**Sus scrofa GALNS (N-acetylgalactosamine-6-sulfatase)**

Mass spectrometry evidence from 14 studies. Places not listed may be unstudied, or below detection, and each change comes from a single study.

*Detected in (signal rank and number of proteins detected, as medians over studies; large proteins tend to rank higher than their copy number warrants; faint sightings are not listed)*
- endometrium: rank 1400 of 5100 (1 study)
- adenohypophysis: rank 1100 of 2600 (1 study)
- sperm: rank 940 of 1800 (1 study)
- liver: rank 1700 of 5600 (1 study)
- sperm: rank 970 of 1700 (1 study)
- anterior pituitary cells: rank 2200 of 6400 (1 study)
- kidney: rank 1600 of 3300 (1 study)
- proximal colon: rank 1800 of 3500 (1 study)
- pancreas: rank 2700 of 6500 (2 studies, 1900 to 3500)
- lung: rank 2900 of 6100 (1 study)
- pancreatic ductal organoids: rank 4100 of 8300 (1 study)
- lung: rank 3100 of 4600 (1 study)

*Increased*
- skeletal muscle (tibialis cranialis) of 3.5-month-old pigs; Duchenne muscular dystrophy model (DMD exon 52 deletion) vs wild type: quantified only in DMD (n=3)